Protein Loquacious (loqs) in Drosophila melanogaster [Q9VJY9]

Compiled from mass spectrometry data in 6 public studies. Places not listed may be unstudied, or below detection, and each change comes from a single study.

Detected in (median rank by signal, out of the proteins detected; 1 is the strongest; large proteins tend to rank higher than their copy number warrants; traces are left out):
* testis  rank 770 of 5700 (1 study)
* head  rank 2900 of 5800 (2 studies, 2300 to 3500)

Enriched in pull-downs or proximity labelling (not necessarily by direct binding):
* Staufen-GFP pull-down vs GFP alone — anti-GFP pull-downs from ovaries of transgenic Drosophila melanogaster flies — quantified only in Staufen (n=3)
* UV crosslinked vs non-crosslinked — oligo-dT polyA+ RNA pull-downs from Drosophila S2 cells — quantified only in UV (n=3)
* poly(I:C) vs poly(C) — nucleic acid affinity pull-downs from lysates of Drosophila melanogaster S2 cells — 17x (n=4)
* poly(A:U) vs poly(U) — nucleic acid affinity pull-downs from lysates of Drosophila melanogaster S2 cells — 7.5x (n=3)